**Enterococcus faecalis Aspartyl/glutamyl-tRNA(Asn/Gln) amidotransferase subunit B (gatB)**

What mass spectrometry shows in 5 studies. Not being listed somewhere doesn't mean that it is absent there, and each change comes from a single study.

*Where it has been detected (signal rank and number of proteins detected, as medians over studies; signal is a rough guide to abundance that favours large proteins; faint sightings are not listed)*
- cultured cells [no. 130 of 1700 (3 studies, 77 to 340)]
- biofilm (Proteus mirabilis with Enterococcus faecalis) [no. 250 of 5000 (1 study)]

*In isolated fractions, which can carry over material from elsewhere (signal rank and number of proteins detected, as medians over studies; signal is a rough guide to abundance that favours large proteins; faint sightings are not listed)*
- cultured cells, soluble fraction [no. 200 of 1500 (1 study)]